== CSTF2 (Cleavage stimulation factor subunit 2), Felis catus ==

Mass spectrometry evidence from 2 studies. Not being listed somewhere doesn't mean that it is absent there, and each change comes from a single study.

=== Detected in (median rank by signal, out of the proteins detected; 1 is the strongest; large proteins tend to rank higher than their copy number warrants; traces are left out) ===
connective tissue — rank 59 of 1800 (1 study)
skeletal muscle — rank 710 of 2100 (1 study)
oocytes — rank 1500 of 3200 (1 study)